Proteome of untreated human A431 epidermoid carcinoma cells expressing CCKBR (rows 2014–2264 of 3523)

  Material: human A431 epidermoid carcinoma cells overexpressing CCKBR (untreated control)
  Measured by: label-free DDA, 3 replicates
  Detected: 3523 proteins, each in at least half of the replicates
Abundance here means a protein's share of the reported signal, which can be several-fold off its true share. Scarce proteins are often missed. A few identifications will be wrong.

2014. CD166 antigen (ALCAM) | 36 ppm
2015. Zinc finger CCHC domain-containing protein 8 (ZCCHC8) | 36 ppm
2016. mRNA cap guanine-N(7) methyltransferase (RNMT) | 36 ppm
2017. Cytochrome c oxidase copper chaperone (COX17) | 36 ppm
2018. Tubulin-specific chaperone C (TBCC) | 36 ppm
2019. Retinoid-inducible serine carboxypeptidase (SCPEP1) | 36 ppm
2020. Protein O-GlcNAcase (OGA) | 36 ppm
2021. ATP-dependent DNA/RNA helicase DHX36 (DHX36) | 36 ppm
2022. Peptidyl-prolyl cis-trans isomerase FKBP8 (FKBP8) | 35 ppm
2023. Elongation factor-like GTPase 1 (EFL1) | 35 ppm
2024. N-myc-interactor (NMI) | 35 ppm
2025. Striatin (STRN) | 35 ppm
2026. DNA dC->dU-editing enzyme APOBEC-3C (APOBEC3C) | 35 ppm
2027. Branched-chain-amino-acid aminotransferase, cytosolic (BCAT1) | 35 ppm
2028. Nucleolar complex protein 2 homolog (NOC2L) | 35 ppm
2029. Probable ATP-dependent RNA helicase DDX41 (DDX41) | 35 ppm
2030. E3 ubiquitin-protein ligase RBX1 (RBX1) | 35 ppm
2031. RNA polymerase-associated protein RTF1 homolog (RTF1) | 35 ppm
2032. Protein pelota homolog (PELO) | 35 ppm
2033. Transcriptional repressor p66-alpha (GATAD2A) | 35 ppm
2034. Pseudouridylate synthase RPUSD2 (RPUSD2) | 35 ppm
2035. 6-phosphofructo-2-kinase/fructose-2,6-bisphosphatase 2 (PFKFB2) | 35 ppm
2036. SWI/SNF-related matrix-associated actin-dependent regulator of chromatin subfamily B member 1 (SMARCB1) | 35 ppm
2037. SH3 domain-containing kinase-binding protein 1 (SH3KBP1) | 35 ppm
2038. Negative elongation factor B (NELFB) | 35 ppm
2039. Isochorismatase domain-containing protein 2 (ISOC2) | 35 ppm
2040. Cyclin-dependent kinase 7 (CDK7) | 35 ppm
2041. Rab GTPase-activating protein 1 (RABGAP1) | 35 ppm
2042. Kelch-like ECH-associated protein 1 (KEAP1) | 35 ppm, seen in 2 of 3
2043. U6 snRNA-associated Sm-like protein LSm5 (LSM5) | 35 ppm
2044. Exportin-T (XPOT) | 35 ppm
2045. Translation initiation factor eIF2B subunit delta (EIF2B4) | 35 ppm
2046. PCNA-associated factor (PCLAF) | 35 ppm
2047. Cap-specific mRNA (nucleoside-2'-O-)-methyltransferase 1 (CMTR1) | 34 ppm, seen in 2 of 3
2048. Small ribosomal subunit protein bS1m (MRPS28) | 34 ppm
2049. Transportin-2 (TNPO2) | 34 ppm
2050. Exosome complex component 10 (EXOSC10) | 34 ppm
2051. Thrombospondin-1 (THBS1) | 34 ppm
2052. 14 kDa phosphohistidine phosphatase (PHPT1) | 34 ppm
2053. Nuclear pore complex protein Nup88 (NUP88) | 34 ppm
2054. Ras-related protein Rap-1b (RAP1B/RAP1BL) | 34 ppm
2055. Arf-GAP domain and FG repeat-containing protein 1 (AGFG1) | 34 ppm
2056. Complex III assembly factor LYRM7 (LYRM7) | 34 ppm
2057. Importin subunit alpha-5 (KPNA1) | 34 ppm
2058. Charged multivesicular body protein 1a (CHMP1A) | 34 ppm
2059. Protein kinase C and casein kinase substrate in neurons protein 3 (PACSIN3) | 34 ppm
2060. Transient receptor potential cation channel subfamily M member 6 (TRPM6) | 34 ppm
2061. C-terminal-binding protein 2 (CTBP2) | 34 ppm
2062. Tubulin-specific chaperone E (TBCE) | 34 ppm
2063. CDGSH iron-sulfur domain-containing protein 1 (CISD1) | 34 ppm
2064. Deoxynucleoside triphosphate triphosphohydrolase SAMHD1 (SAMHD1) | 34 ppm
2065. Myeloid-derived growth factor (MYDGF) | 34 ppm
2066. Centrin-2 (CETN2) | 34 ppm
2067. Interferon-inducible double-stranded RNA-dependent protein kinase activator A (PRKRA) | 34 ppm
2068. Fibrocystin-L (PKHD1L1) | 34 ppm, seen in 2 of 3
2069. Exosome complex component RRP46 (EXOSC5) | 34 ppm
2070. Ribosomal oxygenase 1 (RIOX1) | 34 ppm
2071. Oligoribonuclease, mitochondrial (REXO2) | 34 ppm
2072. 5'-nucleotidase (NT5E) | 33 ppm
2073. PIH1 domain-containing protein 1 (PIH1D1) | 33 ppm
2074. Small ribosomal subunit protein mS34 (MRPS34) | 33 ppm
2075. Thrombomodulin (THBD) | 33 ppm
2076. Bromodomain-containing protein 4 (BRD4) | 33 ppm
2077. TGF-beta-activated kinase 1 and MAP3K7-binding protein 1 (TAB1) | 33 ppm
2078. Ethylmalonyl-CoA decarboxylase (ECHDC1) | 33 ppm
2079. WD repeat-containing protein 11 (WDR11) | 33 ppm
2080. Thioredoxin-like protein 4A (TXNL4A) | 33 ppm
2081. Protein VAC14 homolog (VAC14) | 33 ppm
2082. Craniofacial development protein 1 (CFDP1) | 33 ppm
2083. Cullin-3 (CUL3) | 33 ppm
2084. Outer mitochondrial transmembrane helix translocase (ATAD1) | 33 ppm
2085. RNA polymerase II-associated protein 3 (RPAP3) | 33 ppm
2086. Coiled-coil domain-containing protein 43 (CCDC43) | 33 ppm
2087. Acetyl-coenzyme A synthetase, cytoplasmic (ACSS2) | 33 ppm
2088. Serine/threonine-protein phosphatase 4 regulatory subunit 1 (PPP4R1) | 33 ppm
2089. Adenosine 5'-monophosphoramidase HINT2 (HINT2) | 33 ppm
2090. Alanine aminotransferase 2 (GPT2) | 33 ppm
2091. Transcription elongation factor A protein-like 4 (TCEAL4) | 33 ppm
2092. Carnitine O-palmitoyltransferase 2, mitochondrial (CPT2) | 33 ppm
2093. WASH complex subunit 2A (WASHC2A/WASHC2C) | 33 ppm
2094. Ubiquitin/ISG15-conjugating enzyme E2 L6 (UBE2L6) | 33 ppm
2095. Transcription termination factor 2 (TTF2) | 33 ppm
2096. Cyclin-dependent kinase 2 (CDK2) | 33 ppm
2097. Golgi apparatus protein 1 (GLG1) | 33 ppm
2098. Large ribosomal subunit protein uL4m (MRPL4) | 33 ppm
2099. Cell division cycle protein 20 homolog (CDC20) | 33 ppm
2100. ATPase WRNIP1 (WRNIP1) | 33 ppm
2101. Mitogen-activated protein kinase kinase kinase kinase 4 (MAP4K4) | 32 ppm
2102. Dynein light chain roadblock-type 1 (DYNLRB1/DYNLRB2) | 32 ppm
2103. Enolase-phosphatase E1 (ENOPH1) | 32 ppm
2104. V-type proton ATPase subunit G 1 (ATP6V1G1) | 32 ppm
2105. Sorting and assembly machinery component 50 homolog (SAMM50) | 32 ppm
2106. Pre-mRNA-splicing regulator WTAP (WTAP) | 32 ppm
2107. AP-3 complex subunit mu-1 (AP3M1) | 32 ppm
2108. mRNA decay activator protein ZFP36L1 (ZFP36L1) | 32 ppm
2109. Deubiquitinating protein VCPIP1 (VCPIP1) | 32 ppm
2110. Epidermal growth factor receptor substrate 15 (EPS15) | 32 ppm
2111. Structural maintenance of chromosomes flexible hinge domain-containing protein 1 (SMCHD1) | 32 ppm
2112. Cytoplasmic 60S subunit biogenesis factor ZNF622 (ZNF622) | 32 ppm
2113. CCR4-NOT transcription complex subunit 1 (CNOT1) | 32 ppm
2114. Calcium/calmodulin-dependent protein kinase type II subunit gamma (CAMK2G) | 32 ppm
2115. CWF19-like protein 1 (CWF19L1) | 32 ppm
2116. Nucleoporin NUP35 (NUP35) | 32 ppm
2117. Cleavage and polyadenylation specificity factor subunit 2 (CPSF2) | 32 ppm
2118. STAM-binding protein (STAMBP) | 32 ppm
2119. Ras-related protein R-Ras2 (RRAS2) | 32 ppm
2120. Armadillo repeat-containing protein 6 (ARMC6) | 32 ppm
2121. Interferon-induced 35 kDa protein (IFI35) | 32 ppm
2122. Exosome complex component RRP45 (EXOSC9) | 32 ppm
2123. Four and a half LIM domains protein 1 (FHL1) | 32 ppm
2124. Scaffold attachment factor B2 (SAFB2) | 31 ppm
2125. WD repeat-containing protein 55 (WDR55) | 31 ppm
2126. Rab3 GTPase-activating protein catalytic subunit (RAB3GAP1) | 31 ppm
2127. UDP-glucose 4-epimerase (GALE) | 31 ppm
2128. GTPase NRas (NRAS/KRAS/HRAS) | 31 ppm
2129. Sulfiredoxin-1 (SRXN1) | 31 ppm
2130. Protein farnesyltransferase/geranylgeranyltransferase type-1 subunit alpha (FNTA) | 31 ppm
2131. GRIP and coiled-coil domain-containing protein 1 (GCC1) | 31 ppm, seen in 2 of 3
2132. Coiled-coil domain-containing protein 22 (CCDC22) | 31 ppm
2133. Dimethyladenosine transferase 2, mitochondrial (TFB2M) | 31 ppm
2134. Calpain-6 (CAPN6) | 31 ppm
2135. E3 ubiquitin-protein ligase ZNF598 (ZNF598) | 31 ppm
2136. Protein lin-7 homolog C (LIN7C) | 31 ppm
2137. Anaphase-promoting complex subunit 7 (ANAPC7) | 31 ppm
2138. Complex I assembly factor TIMMDC1, mitochondrial (TIMMDC1) | 31 ppm
2139. Dolichyl-diphosphooligosaccharide--protein glycosyltransferase 48 kDa subunit (DDOST) | 31 ppm
2140. 2-oxoadipate dehydrogenase complex component E1 (DHTKD1) | 31 ppm
2141. Mitochondrial 2-oxoglutarate/malate carrier protein (SLC25A11) | 31 ppm
2142. Chromosome-associated kinesin KIF4A (KIF4A/KIF4B) | 31 ppm
2143. Interleukin-18 (IL18) | 31 ppm
2144. Glia maturation factor beta (GMFB) | 31 ppm
2145. U3 small nucleolar RNA-interacting protein 2 (RRP9) | 31 ppm
2146. La-related protein 4 (LARP4) | 31 ppm
2147. Replication termination factor 2 (RTF2) | 31 ppm
2148. Large ribosomal subunit protein mL41 (MRPL41) | 31 ppm
2149. Transmembrane emp24 domain-containing protein 4 (TMED4) | 31 ppm
2150. RNA-binding protein PNO1 (PNO1) | 30 ppm
2151. 3-hydroxyisobutyryl-CoA hydrolase, mitochondrial (HIBCH) | 30 ppm
2152. CAAX prenyl protease 1 homolog (ZMPSTE24) | 30 ppm
2153. Death-inducer obliterator 1 (DIDO1) | 30 ppm
2154. Nucleolar protein 6 (NOL6) | 30 ppm
2155. Pumilio homolog 1 (PUM1) | 30 ppm
2156. WD repeat-containing protein 44 (WDR44) | 30 ppm
2157. Zinc finger CCCH domain-containing protein 11A (ZC3H11A) | 30 ppm
2158. WASH complex subunit 5 (WASHC5) | 30 ppm
2159. Immunity-related GTPase family Q protein (IRGQ) | 30 ppm
2160. Endophilin-B2 (SH3GLB2) | 30 ppm
2161. Large ribosomal subunit protein uL1m (MRPL1) | 30 ppm
2162. Oxaloacetate tautomerase FAHD1, mitochondrial (FAHD1) | 30 ppm
2163. Pre-mRNA-splicing factor 38B (PRPF38B) | 30 ppm
2164. Large ribosomal subunit protein mL46 (MRPL46) | 30 ppm
2165. CAP-Gly domain-containing linker protein 2 (CLIP2) | 30 ppm
2166. Serine/threonine-protein kinase MRCK gamma (CDC42BPG) | 30 ppm, seen in 2 of 3
2167. Mitochondrial disaggregase (CLPB) | 30 ppm
2168. Ubiquitin-conjugating enzyme E2 G1 (UBE2G1) | 30 ppm
2169. B-cell lymphoma/leukemia 10 (BCL10) | 30 ppm
2170. Ubiquitin-protein ligase E3A (UBE3A) | 30 ppm
2171. Sulfotransferase 1A4 (SULT1A4/SULT1A3) | 30 ppm
2172. Ribose-phosphate pyrophosphokinase 2 (PRPS2) | 30 ppm
2173. GRIP1-associated protein 1 (GRIPAP1) | 29 ppm
2174. Intraflagellar transport protein 27 homolog (IFT27) | 29 ppm
2175. Ribosomal protein S6 kinase alpha-3 (RPS6KA3) | 29 ppm
2176. Ubiquitin-conjugating enzyme E2 H (UBE2H) | 29 ppm
2177. Nuclear inhibitor of protein phosphatase 1 (PPP1R8) | 29 ppm
2178. Protein virilizer homolog (VIRMA) | 29 ppm
2179. Protein LSM12 (LSM12) | 29 ppm
2180. Alpha-2-macroglobulin receptor-associated protein (LRPAP1) | 29 ppm
2181. DNA ligase 1 (LIG1) | 29 ppm
2182. Lys-63-specific deubiquitinase BRCC36 (BRCC3) | 29 ppm
2183. Coronin-7 (CORO7) | 29 ppm
2184. Ribosomal RNA small subunit methyltransferase NEP1 (EMG1) | 29 ppm
2185. Small ribosomal subunit protein mS26 (MRPS26) | 29 ppm
2186. Non-selective voltage-gated ion channel VDAC3 (VDAC3) | 29 ppm
2187. Protein argonaute-2 (AGO2) | 29 ppm
2188. Signal peptide peptidase (HM13) | 29 ppm
2189. Succinate dehydrogenase cytochrome b560 subunit, mitochondrial (SDHC) | 29 ppm
2190. U6 snRNA-associated Sm-like protein LSm7 (LSM7) | 29 ppm
2191. PRKC apoptosis WT1 regulator protein (PAWR) | 29 ppm
2192. ATPase family gene 2 protein homolog A (AFG2A) | 29 ppm
2193. Ras-related protein Rab-35 (RAB35) | 28 ppm
2194. DnaJ homolog subfamily C member 3 (DNAJC3) | 28 ppm
2195. Short/branched chain specific acyl-CoA dehydrogenase, mitochondrial (ACADSB) | 28 ppm
2196. DNA repair protein XRCC4 (XRCC4) | 28 ppm
2197. Procollagen-lysine,2-oxoglutarate 5-dioxygenase 1 (PLOD1) | 28 ppm
2198. Aspartyl/asparaginyl beta-hydroxylase (ASPH) | 28 ppm
2199. Transformer-2 protein homolog alpha (TRA2A) | 28 ppm
2200. GTP-binding protein Rheb (RHEB) | 28 ppm
2201. Large ribosomal subunit protein uL13m (MRPL13) | 28 ppm
2202. ATP synthase F(0) complex subunit k, mitochondrial (ATP5MK) | 28 ppm
2203. F-box only protein 22 (FBXO22) | 28 ppm
2204. Microtubule-associated protein 1S (MAP1S) | 28 ppm
2205. Queuine tRNA-ribosyltransferase catalytic subunit 1 (QTRT1) | 28 ppm
2206. UBX domain-containing protein 11 (UBXN11) | 28 ppm
2207. Chaperone Ric-8A (RIC8A) | 28 ppm
2208. Small ribosomal subunit protein uS17m (MRPS17) | 28 ppm
2209. Protein PBDC1 (PBDC1) | 28 ppm
2210. Exosome complex component RRP43 (EXOSC8) | 28 ppm
2211. ADP-ribosylation factor-like protein 1 (ARL1) | 28 ppm
2212. Gamma-aminobutyric acid receptor-associated protein-like 2 (GABARAPL2) | 28 ppm
2213. V-type proton ATPase subunit H (ATP6V1H) | 28 ppm
2214. Selenocysteine-specific elongation factor (EEFSEC) | 28 ppm
2215. Polynucleotide 5'-hydroxyl-kinase NOL9 (NOL9) | 28 ppm
2216. Ubiquitin-conjugating enzyme E2 G2 (UBE2G2) | 27 ppm
2217. Protein transport protein Sec61 subunit alpha isoform 1 (SEC61A1) | 27 ppm, seen in 2 of 3
2218. Negative elongation factor E (NELFE) | 27 ppm
2219. Kinesin-like protein KIF23 (KIF23) | 27 ppm
2220. Putative E3 ubiquitin-protein ligase UBR7 (UBR7) | 27 ppm
2221. Cleavage and polyadenylation specificity factor subunit 1 (CPSF1) | 27 ppm
2222. Glutathione S-transferase LANCL1 (LANCL1) | 27 ppm
2223. MORF4 family-associated protein 1 (MRFAP1) | 27 ppm
2224. ATP-dependent RNA helicase DDX50 (DDX50) | 27 ppm
2225. ATP-dependent Clp protease proteolytic subunit, mitochondrial (CLPP) | 27 ppm
2226. Thyroid receptor-interacting protein 11 (TRIP11) | 27 ppm
2227. Biliverdin reductase A (BLVRA) | 27 ppm
2228. Rho guanine nucleotide exchange factor 16 (ARHGEF16) | 27 ppm
2229. Interferon regulatory factor 6 (IRF6) | 27 ppm
2230. Transforming acidic coiled-coil-containing protein 3 (TACC3) | 27 ppm
2231. Deoxyhypusine hydroxylase (DOHH) | 27 ppm
2232. DNA primase large subunit (PRIM2) | 27 ppm
2233. Mothers against decapentaplegic homolog 4 (SMAD4) | 27 ppm
2234. Angio-associated migratory cell protein (AAMP) | 27 ppm
2235. Survival motor neuron protein (SMN1) | 27 ppm
2236. Serine palmitoyltransferase 2 (SPTLC2) | 27 ppm
2237. Peptidyl-prolyl cis-trans isomerase-like 4 (PPIL4) | 27 ppm
2238. cAMP-dependent protein kinase catalytic subunit gamma (PRKACG) | 27 ppm, seen in 2 of 3
2239. Protein Niban 1 (NIBAN1) | 27 ppm
2240. Golgin subfamily A member 3 (GOLGA3) | 27 ppm
2241. Ganglioside GM2 activator (GM2A) | 27 ppm
2242. Parafibromin (CDC73) | 27 ppm
2243. E3 UFM1-protein ligase 1 (UFL1) | 27 ppm
2244. Large ribosomal subunit protein uL2m (MRPL2) | 27 ppm
2245. Mitochondrial import inner membrane translocase subunit Tim8 A (TIMM8A) | 27 ppm
2246. U4/U6 small nuclear ribonucleoprotein Prp3 (PRPF3) | 26 ppm
2247. Ankyrin repeat domain-containing protein SOWAHC (SOWAHC) | 26 ppm
2248. Cytokine-like nuclear factor N-PAC (GLYR1) | 26 ppm
2249. Methylthioribulose-1-phosphate dehydratase (APIP) | 26 ppm
2250. CDK5 regulatory subunit-associated protein 3 (CDK5RAP3) | 26 ppm
2251. Mitochondrial fission 1 protein (FIS1) | 26 ppm
2252. DNA topoisomerase 2-beta (TOP2B) | 26 ppm
2253. Protein phosphatase 1F (PPM1F) | 26 ppm
2254. Syntaxin-binding protein 3 (STXBP3) | 26 ppm
2255. Arpin (ARPIN) | 26 ppm
2256. RNA-binding motif, single-stranded-interacting protein 1 (RBMS1/RBMS3) | 26 ppm
2257. Metastasis-associated protein MTA1 (MTA1) | 26 ppm
2258. Bifunctional 3'-phosphoadenosine 5'-phosphosulfate synthase 1 (PAPSS1) | 26 ppm
2259. Ubiquitin-conjugating enzyme E2 S (UBE2S) | 26 ppm
2260. Ubiquitin carboxyl-terminal hydrolase 47 (USP47) | 26 ppm
2261. Tropomyosin alpha-1 chain (TPM1) | 26 ppm
2262. Sorting nexin-17 (SNX17) | 26 ppm
2263. Ubiquitin-conjugating enzyme E2 A (UBE2A) | 25 ppm
2264. Protein canopy homolog 3 (CNPY3) | 25 ppm